# pdap1a (Pdgfa-associated protein 1a), Danio rerio [Q7SZD2]

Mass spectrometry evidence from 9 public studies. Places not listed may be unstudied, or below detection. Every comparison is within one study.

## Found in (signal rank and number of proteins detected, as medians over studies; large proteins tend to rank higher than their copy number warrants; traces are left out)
PAC2 cells [#510 of 6400 (1 study)]
endothelial cells [#380 of 2000 (1 study)]
embryo [#720 of 2700 (2 studies, 610 to 820)]
liver [#1200 of 5200 (1 study)]
larval trunk [#1500 of 5700 (1 study)]
larva [#2800 of 6000 (1 study)]
sperm [#2900 of 4700 (1 study)]

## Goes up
bbs1 knockout vs wild type — whole eyes of adult zebrafish — quantified only in bbs1 knockout (n=4)

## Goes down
day 14 (stationary phase) vs day 8 (exponential phase) — zebrafish PAC2 embryonic cell line cultured cells — 1.8x (n=4)
day 28 (late stationary phase) vs day 4 (early exponential phase) — zebrafish PAC2 embryonic cell line cultured cells — 2.2x (n=3)
day 18 (early stationary phase) vs day 7 (mid-exponential phase) — zebrafish PAC2 embryonic cell line cultured cells — 1.9x (n=3)